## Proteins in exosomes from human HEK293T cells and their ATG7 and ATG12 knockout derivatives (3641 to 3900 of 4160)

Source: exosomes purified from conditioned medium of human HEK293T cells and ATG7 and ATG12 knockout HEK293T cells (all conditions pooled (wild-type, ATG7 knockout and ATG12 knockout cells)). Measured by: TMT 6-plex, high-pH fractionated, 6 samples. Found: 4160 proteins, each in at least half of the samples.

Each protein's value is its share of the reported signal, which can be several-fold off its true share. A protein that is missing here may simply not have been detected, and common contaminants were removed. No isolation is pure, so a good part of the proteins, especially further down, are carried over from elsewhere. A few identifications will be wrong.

Gene	Name	Amount (ppm)	Annotated in
PELI3	E3 ubiquitin-protein ligase pellino homolog 3	19	
NCDN	Neurochondrin	19	cytoplasm and cytosol
NDUFS2	NADH dehydrogenase [ubiquinone] iron-sulfur protein 2, mitochondrial	19	mitochondrion
PTPN14	Tyrosine-protein phosphatase non-receptor type 14	19	cytoplasm and cytoskeleton
PALD1	Paladin	19	cytoplasm and cytosol
BORCS6	BLOC-1-related complex subunit 6	19	lysosome
DIAPH3	Protein diaphanous homolog 3	19	cytoplasm and nucleus
PRKD3	Serine/threonine-protein kinase D3	19	cytoplasm and membrane
CMAS	N-acylneuraminate cytidylyltransferase	19	nucleus
MINDY1/MINDY2	Ubiquitin carboxyl-terminal hydrolase MINDY-1	18	
STK11	Serine/threonine-protein kinase STK11	18	nucleus and cytoplasm
CCP110	Centriolar coiled-coil protein of 110 kDa	18	cytoplasm and cytoskeleton
VEZT	Vezatin	18	cell membrane and cell projection
DIABLO	Diablo IAP-binding mitochondrial protein	18	mitochondrion and cytoplasm
MLF1	Myeloid leukemia factor 1	18	cytoplasm and nucleus
B4GALT5	Beta-1,4-galactosyltransferase 5	18	Golgi
PRRG1	Transmembrane gamma-carboxyglutamic acid protein 1	18	membrane
NUBP1	Cytosolic Fe-S cluster assembly factor NUBP1	18	cytoplasm and nucleus
CMTM6	CKLF-like MARVEL transmembrane domain-containing protein 6	18	cell membrane and early endosome membrane
PLCD1	1-phosphatidylinositol 4,5-bisphosphate phosphodiesterase delta-1	18	
CPSF2	Cleavage and polyadenylation specificity factor subunit 2	18	nucleus
EPS8	Epidermal growth factor receptor kinase substrate 8	18	cytoplasm and cell cortex
CNPY3	Protein canopy homolog 3	18	endoplasmic reticulum
PCNT	Pericentrin	18	cytoplasm and cytoskeleton
TCHH	Trichohyalin	18	
STAU2	Double-stranded RNA-binding protein Staufen homolog 2	18	cytoplasm and nucleus
PHF8	Histone lysine demethylase PHF8	18	nucleus and nucleolus
TUSC2	Tumor suppressor candidate 2	18	
SMAD1	Mothers against decapentaplegic homolog 1	18	cytoplasm and nucleus
ITSN1	Intersectin-1	18	endomembrane system and synapse
SLITRK3	SLIT and NTRK-like protein 3	18	membrane
KCTD10	BTB/POZ domain-containing adapter for CUL3-mediated RhoA degradation protein 3	18	nucleus
KTI12	Protein KTI12 homolog	18	
TAP2	Antigen peptide transporter 2	18	endoplasmic reticulum
DNAJC16	DnaJ homolog subfamily C member 16	18	endoplasmic reticulum
H3C15	Histone H3.2	18	nucleus and chromosome
CAV2	Caveolin-2	17	nucleus and cytoplasm
PEX11B	Peroxisomal membrane protein 11B	17	peroxisome
AGAP1	Arf-GAP with GTPase, ANK repeat and PH domain-containing protein 1	17	cytoplasm
COL25A1	Collagen alpha-1(XXV) chain	17	membrane
DAAM2	Disheveled-associated activator of morphogenesis 2	17	
FBLN2	Fibulin-2	17	secreted and extracellular space
PHLDB3	Pleckstrin homology-like domain family B member 3	17	
LETM1	Mitochondrial proton/calcium exchanger protein	17	mitochondrion
USP13	Ubiquitin carboxyl-terminal hydrolase 13	17	cytoplasm
PHACTR2	Phosphatase and actin regulator 2	17	membrane
DCAF7	DDB1- and CUL4-associated factor 7	17	cytoplasm and nucleus
DCHS1	Protocadherin-16	17	cell membrane
ARFGAP3	ADP-ribosylation factor GTPase-activating protein 3	17	cytoplasm and Golgi
PPP2R1B	Serine/threonine-protein phosphatase 2A 65 kDa regulatory subunit A beta isoform	17	
SRA1	Steroid receptor RNA activator 1	17	nucleus and cytoplasm
SLC6A9	Sodium- and chloride-dependent glycine transporter 1	17	cell membrane
CYC1	Cytochrome c1, heme protein, mitochondrial	17	mitochondrion
UBIAD1	UbiA prenyltransferase domain-containing protein 1	17	endoplasmic reticulum and Golgi
MT1X/MT1G/MT2A/…	Metallothionein-1X	17	
MBOAT2	Membrane-bound glycerophospholipid O-acyltransferase 2	17	endoplasmic reticulum
TNRC6A	Trinucleotide repeat-containing gene 6A protein	17	cytoplasm and p-body
TMF1	TATA element modulatory factor	17	cytoplasm and nucleus
HAT1	Histone acetyltransferase type B catalytic subunit	17	nucleus and mitochondrion
MAP4K5	Mitogen-activated protein kinase kinase kinase kinase 5	17	cytoplasm
ARFIP2	Arfaptin-2	17	Golgi
GRN	Progranulin	17	secreted and lysosome
ABCB6	ATP-binding cassette sub-family B member 6	17	cell membrane and mitochondrion
STEAP2	Metalloreductase STEAP2	17	endosome membrane and cell membrane
LSM12	Protein LSM12	17	cytoplasm
ADA	Adenosine deaminase	17	cell membrane and cell junction
ELAPOR2	Endosome/lysosome-associated apoptosis and autophagy regulator family member 2	17	cell membrane
PPHLN1	Periphilin-1	17	nucleus and cytoplasm
RBM3	RNA-binding protein 3	17	nucleus and cytoplasm
DYNC1LI2	Cytoplasmic dynein 1 light intermediate chain 2	17	cytoplasm and cytoskeleton
BMPR1B	Bone morphogenetic protein receptor type-1B	17	cell membrane
SCO2	Protein SCO2 homolog, mitochondrial	17	mitochondrion
RFT1	Man(5)GlcNAc(2)-PP-dolichol translocation protein RFT1	17	endoplasmic reticulum
GLMP	Glycosylated lysosomal membrane protein	17	lysosome
COPS5	COP9 signalosome complex subunit 5	17	cytoplasm and cytosol
CRISPLD1	Cysteine-rich secretory protein LCCL domain-containing 1	17	secreted
RBM42	RNA-binding protein 42	17	nucleus and cytoplasm
EFL1	Elongation factor-like GTPase 1	17	
UBE2S	Ubiquitin-conjugating enzyme E2 S	17	
PRKCE/PRKCH	Protein kinase C epsilon type	17	cytoplasm and cytoskeleton
NHSL1	NHS-like protein 1	17	
CHPF2	Chondroitin sulfate glucuronyltransferase	17	Golgi
KLC4	Kinesin light chain 4	17	cytoplasm and cytoskeleton
RPP25L	Ribonuclease P protein subunit p25-like protein	17	nucleus
CRELD1	Protein disulfide isomerase CRELD1	16	membrane
GRIPAP1	GRIP1-associated protein 1	16	early endosome membrane and recycling endosome membrane
WASHC4	WASH complex subunit 4	16	early endosome
BLM	RecQ-like DNA helicase BLM	16	nucleus
ATAD3B	ATPase family AAA domain-containing protein 3B	16	mitochondrion
EWSR1	RNA-binding protein EWS	16	nucleus and cytoplasm
GPN1	GPN-loop GTPase 1	16	cytoplasm and nucleus
MTHFS	5-formyltetrahydrofolate cyclo-ligase	16	cytoplasm
PPP6R1	Serine/threonine-protein phosphatase 6 regulatory subunit 1	16	cytoplasm
PLXDC1/PLXDC2	Plexin domain-containing protein 1	16	secreted and cell membrane
FKRP	Ribitol 5-phosphate transferase FKRP	16	Golgi and secreted
DDX47	Probable ATP-dependent RNA helicase DDX47	16	nucleus and nucleolus
HACL1	2-hydroxyacyl-CoA lyase 1	16	peroxisome
STRN4	Striatin-4	16	cytoplasm
SHC1/SHC2	SHC-transforming protein 1	16	cytoplasm and cell junction
KNTC1	Kinetochore-associated protein 1	16	cytoplasm and nucleus
RNF214	RING finger protein 214	16	
PREPL	Prolyl endopeptidase-like	16	cytoplasm and cytosol
CYTH3/CYTH2	Cytohesin-3	16	cytoplasm and cytosol
SLC6A6	Sodium- and chloride-dependent taurine transporter	16	cell membrane
PYM1	Partner of Y14 and mago	16	cytoplasm and nucleus
PDIA5	Protein disulfide-isomerase A5	16	endoplasmic reticulum
CHCHD2/CHCHD2P9	Coiled-coil-helix-coiled-coil-helix domain-containing protein 2	16	nucleus and mitochondrion
HUNK	Hormonally up-regulated neu tumor-associated kinase	16	
PAPSS2	Bifunctional 3'-phosphoadenosine 5'-phosphosulfate synthase 2	16	
HTT	Huntingtin	16	cytoplasm and nucleus
DPY19L1	Dpy-19 like C-mannosyltransferase 1	16	
FCHSD2	F-BAR and double SH3 domains protein 2	16	cytoplasm and cell junction
CAMK2G	Calcium/calmodulin-dependent protein kinase type II subunit gamma	16	sarcoplasmic reticulum membrane
PLXNA3	Plexin-A3	16	cell membrane
CPSF3	Cleavage and polyadenylation specificity factor subunit 3	16	nucleus
PEX1	Peroxisomal ATPase PEX1	16	cytoplasm and cytosol
TDRD3	Tudor domain-containing protein 3	16	cytoplasm and nucleus
FN3KRP	Ketosamine-3-kinase	16	
POLE	DNA polymerase epsilon catalytic subunit A	16	nucleus
CDC20	Cell division cycle protein 20 homolog	16	cytoplasm and cytoskeleton
ARRDC4	Arrestin domain-containing protein 4	16	early endosome and cell membrane
SCAF1	Splicing factor, arginine/serine-rich 19	16	nucleus
GTF3C3	General transcription factor 3C polypeptide 3	16	nucleus
TTC38	Tetratricopeptide repeat protein 38	16	
FIS1	Mitochondrial fission 1 protein	15	mitochondrion and peroxisome
NOL10	Nucleolar protein 10	15	nucleus and nucleolus
NPTX2	Neuronal pentraxin-2	15	secreted
MAT1A	S-adenosylmethionine synthase isoform type-1	15	
GPKOW	G-patch domain and KOW motifs-containing protein	15	nucleus
TRIOBP	TRIO and F-actin-binding protein	15	nucleus and cytoplasm
ERMAP	Erythroid membrane-associated protein	15	cell membrane and cytoplasm
TOR1A	Torsin-1A	15	endoplasmic reticulum and nucleus
USP47	Ubiquitin carboxyl-terminal hydrolase 47	15	cytoplasm
CEP350	Centrosome-associated protein 350	15	cytoplasm and cytoskeleton
PAF1	RNA polymerase II-associated factor 1 homolog	15	nucleus
DOHH	Deoxyhypusine hydroxylase	15	
RABEP1	Rab GTPase-binding effector protein 1	15	cytoplasm and early endosome
EXOSC4	Exosome complex component RRP41	15	cytoplasm and nucleus
NDUFV2	NADH dehydrogenase [ubiquinone] flavoprotein 2, mitochondrial	15	mitochondrion
SETD7	Histone-lysine N-methyltransferase SETD7	15	nucleus and chromosome
FRRS1	Ferric-chelate reductase 1	15	membrane
ANK1	Ankyrin-1	15	cytoplasm and cytoskeleton
DMXL2	DmX-like protein 2	15	cytoplasmic vesicle and secretory vesicle
ZC3HAV1L	Zinc finger CCCH-type antiviral protein 1-like	15	
EIF2D	Eukaryotic translation initiation factor 2D	15	cytoplasm
MECP2	Methyl-CpG-binding protein 2	15	nucleus
RMND5A	E3 ubiquitin-protein transferase RMND5A	15	nucleus and nucleoplasm
ABT1	Activator of basal transcription 1	15	nucleus and nucleolus
NAA38	N-alpha-acetyltransferase 38, NatC auxiliary subunit	15	cytoplasm and nucleus
C1QL4	Complement C1q-like protein 4	15	secreted
RELT	Tumor necrosis factor receptor superfamily member 19L	15	cell membrane and cytoplasm
MVD	Diphosphomevalonate decarboxylase	15	cytoplasm
EIF2B1	Translation initiation factor eIF2B subunit alpha	15	cytoplasm and cytosol
POP7	Ribonuclease P protein subunit p20	15	nucleus and nucleolus
H1-3	Histone H1.3	15	nucleus and chromosome
CDKN2C	Cyclin-dependent kinase 4 inhibitor C	15	
WTAP	Pre-mRNA-splicing regulator WTAP	15	nucleus and nucleoplasm
ANO10	Anoctamin-10	15	cell membrane
STRIP1/STRIP2	Striatin-interacting protein 1	15	cytoplasm
C11orf54	Ester hydrolase C11orf54	15	nucleus and cytoplasm
PLEKHG3	Pleckstrin homology domain-containing family G member 3	15	cytoplasm and cytoskeleton
GDAP2	Ganglioside-induced differentiation-associated protein 2	15	
IMPACT	Protein IMPACT	15	cytoplasm
WRNIP1	ATPase WRNIP1	15	nucleus and cytoplasm
YTHDF2	YTH domain-containing family protein 2	15	cytoplasm and cytosol
RNF20	E3 ubiquitin-protein ligase BRE1A	15	nucleus
PPFIA3	Liprin-alpha-3	15	cytoplasm and cytoplasmic vesicle
TP53I11	Tumor protein p53-inducible protein 11	14	
ECT2	Protein ECT2	14	nucleus and cytoplasm
NUP107	Nuclear pore complex protein Nup107	14	nucleus and nuclear pore complex
CDS2	Phosphatidate cytidylyltransferase 2	14	endoplasmic reticulum
ANKRD13C	Ankyrin repeat domain-containing protein 13C	14	endoplasmic reticulum
ITSN2	Intersectin-2	14	cytoplasm
OSBPL2	Oxysterol-binding protein-related protein 2	14	cytoplasm and cytosol
PML	Protein PML	14	nucleus and nucleoplasm
MARVELD3	MARVEL domain-containing protein 3	14	membrane and cell junction
ZFR	Zinc finger RNA-binding protein	14	nucleus and cytoplasm
MYO18A	Unconventional myosin-XVIIIa	14	Golgi and cytoplasm
SNX11	Sorting nexin-11	14	cell membrane and endosome
MTARC1	Mitochondrial amidoxime-reducing component 1	14	mitochondrion and membrane
GET4	Golgi to ER traffic protein 4 homolog	14	cytoplasm and cytosol
ATXN2	Ataxin-2	14	cytoplasm
TBC1D2B	TBC1 domain family member 2B	14	early endosome
DMXL1	DmX-like protein 1	14	
POLR2F	DNA-directed RNA polymerases I, II, and III subunit RPABC2	14	nucleus and nucleolus
FAM241B	Protein FAM241B	14	membrane
MAGI1	Membrane-associated guanylate kinase, WW and PDZ domain-containing protein 1	14	cell junction and tight junction
ZC3H14	Zinc finger CCCH domain-containing protein 14	14	nucleus and cytoplasm
RTN3	Reticulon-3	14	endoplasmic reticulum and Golgi
ACOT8	Acyl-coenzyme A thioesterase 8	14	peroxisome
DIPK1A	Divergent protein kinase domain 1A	14	endoplasmic reticulum
PGAP4	GPI-N-acetylgalactosamine transferase PGAP4	14	Golgi
CCDC43	Coiled-coil domain-containing protein 43	14	
TNRC6B	Trinucleotide repeat-containing gene 6B protein	14	cytoplasm and p-body
FAF1	FAS-associated factor 1	14	nucleus
MRAS	Ras-related protein M-Ras	14	cell membrane
TPM1	Tropomyosin alpha-1 chain	14	cytoplasm and cytoskeleton
GPRC5A	Retinoic acid-induced protein 3	14	cell membrane and cytoplasmic vesicle membrane
EIF4A2	Eukaryotic initiation factor 4A-II	14	
SZRD1	SUZ RNA-binding domain-containing	14	
APBB1	Amyloid beta precursor protein binding family B member 1	14	cell membrane and cytoplasm
FBN1	Fibrillin-1	14	secreted and extracellular space
PRPSAP1	Phosphoribosyl pyrophosphate synthase-associated protein 1	14	
SEPTIN5	Septin-5	14	cytoplasm and cytoskeleton
GOLGA2	Golgin subfamily A member 2	14	Golgi and endoplasmic reticulum
MMP11	Stromelysin-3	13	secreted and extracellular space
DUSP12	Dual specificity protein phosphatase 12	13	nucleus and cytoplasm
KPNA3	Importin subunit alpha-4	13	cytoplasm and nucleus
SEC24C	Protein transport protein Sec24C	13	cytoplasmic vesicle and copii-coated vesicle membrane
STK38L	Serine/threonine-protein kinase 38-like	13	cytoplasm and cytoskeleton
SDCBP2	Syntenin-2	13	cytoplasm and nucleus
CCDC69	Coiled-coil domain-containing protein 69	13	cytoplasm and cytoskeleton
RINT1	RAD50-interacting protein 1	13	cytoplasm and endoplasmic reticulum
GTF2F1	General transcription factor IIF subunit 1	13	nucleus
ASH2L	Set1/Ash2 histone methyltransferase complex subunit ASH2	13	nucleus
GBF1	Golgi-specific brefeldin A-resistance guanine nucleotide exchange factor 1	13	Golgi and endoplasmic reticulum
TMEM192	Transmembrane protein 192	13	lysosome and late endosome
SF3A2	Splicing factor 3A subunit 2	13	nucleus
COX5B	Cytochrome c oxidase subunit 5B, mitochondrial	13	mitochondrion
SLC35A2	UDP-galactose translocator	13	endoplasmic reticulum and Golgi
ADAM11	Disintegrin and metalloproteinase domain-containing protein 11	13	presynaptic cell membrane and perikaryon
PABPN1/BCL2L2	Polyadenylate-binding protein 2	13	nucleus and cytoplasm
SPRY2	Protein sprouty homolog 2	13	cytoplasm and cytoskeleton
MFSD8	Major facilitator superfamily domain-containing protein 8	13	endosome membrane and lysosome
PPP6R2	Serine/threonine-protein phosphatase 6 regulatory subunit 2	13	cytoplasm
PDE4DIP	Myomegalin	13	Golgi and cytoplasm
IGSF1	Immunoglobulin superfamily member 1	13	membrane and secreted
RNF34	E3 ubiquitin-protein ligase RNF34	13	cell membrane and endomembrane system
AQP1	Aquaporin-1	13	cell membrane
CMBL	Carboxymethylenebutenolidase homolog	13	cytoplasm and cytosol
CUL5	Cullin-5	13	nucleus
VPS18	Vacuolar protein sorting-associated protein 18 homolog	13	late endosome membrane and lysosome
ITGB1BP1	Integrin beta-1-binding protein 1	13	nucleus and cytoplasm
CSNK1G1	Casein kinase I isoform gamma-1	13	cytoplasm
CTDSP2	Carboxy-terminal domain RNA polymerase II polypeptide A small phosphatase 2	13	nucleus
AGTPBP1	Cytosolic carboxypeptidase 1	12	cytoplasm and cytosol
GLRX	Glutaredoxin-1	12	cytoplasm
WDR5	WD repeat-containing protein 5	12	nucleus
CCDC22	Coiled-coil domain-containing protein 22	12	endosome and cytoplasm
PLCG2	1-phosphatidylinositol 4,5-bisphosphate phosphodiesterase gamma-2	12	membrane raft
SLC22A5	Organic cation/carnitine transporter 2	12	cell membrane and apical cell membrane
GPN3	GPN-loop GTPase 3	12	
ZNG1C/ZNG1A/ZNG1B/…	Zinc-regulated GTPase metalloprotein activator 1C	12	nucleus
PATL1	Protein PAT1 homolog 1	12	cytoplasm and p-body
ARIH2	E3 ubiquitin-protein ligase ARIH2	12	nucleus and cytoplasm
BRD3/BRD4/BRDT	Bromodomain-containing protein 3	12	nucleus and chromosome
NDUFAF2	NADH dehydrogenase [ubiquinone] 1 alpha subcomplex assembly factor 2	12	mitochondrion
PPFIA2	Liprin-alpha-2	12	cytoplasm and cell surface
PRRC2A	Protein PRRC2A	12	cytoplasm and nucleus
GSTCD	Glutathione S-transferase C-terminal domain-containing protein	12	cytoplasm
N4BP1	NEDD4-binding protein 1	12	cytoplasm and cytosol
PHLDB2	Pleckstrin homology-like domain family B member 2	12	cytoplasm and cell cortex
TMEM106C	Transmembrane protein 106C	12	endoplasmic reticulum and membrane
RFK	Riboflavin kinase	12	cytoplasm
STIM2	Stromal interaction molecule 2	12	endoplasmic reticulum
IFRD2	Interferon-related developmental regulator 2	12	
WAPL	Wings apart-like protein homolog	12	nucleus and chromosome
ADNP	Activity-dependent neuroprotector homeobox protein	12	nucleus and chromosome
SORBS3	Vinexin	12	cell junction and cytoplasm
PRRT4	Proline-rich transmembrane protein 4	12	membrane